Pleurotus ostreatus PLEOSDRAFT_1094158 – Voltage-dependent ion-selective channel

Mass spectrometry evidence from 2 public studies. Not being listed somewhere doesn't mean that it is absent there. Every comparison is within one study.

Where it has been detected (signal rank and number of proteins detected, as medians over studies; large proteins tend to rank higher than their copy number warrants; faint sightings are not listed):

cultured cells — no. 210 of 3500 (2 studies, 160 to 260)

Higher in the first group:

xylose only vs glucose only as carbon source, in Pleurotus ostreatus mycelium grown in submerged culture: 2.2× (n=2)
30% glucose/70% xylose vs glucose only as carbon source, in Pleurotus ostreatus mycelium grown in submerged culture: 1.6× (n=2)